**Q8N1Y9 Putative uncharacterized protein FLJ37218 in Homo sapiens**

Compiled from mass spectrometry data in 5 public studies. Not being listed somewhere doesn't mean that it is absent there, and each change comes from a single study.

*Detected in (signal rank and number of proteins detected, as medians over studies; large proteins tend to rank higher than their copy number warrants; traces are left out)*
- iPSC-derived macrophages [#2500 of 5300 (1 study)]
- intestinal organoid monolayers (Homo sapiens with microbial community) [#3700 of 6300 (1 study)]
- iPSC-derived endothelial cells [#4300 of 6700 (1 study)]
- intestinal organoid monolayers [#4300 of 6300 (1 study)]

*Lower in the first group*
- iPSC 201B7 vs parental dermal fibroblasts [human induced pluripotent stem cells 201B7 vs human dermal fibroblasts HDF1388 in culture]: 11x (n=3)
- TBXT-inhibiting DARPin D4 vs control DARPin E3_5, both with non-targeting sgRNA [human UM-Chor1 chordoma cells expressing Cas9]: 2.6x (n=3)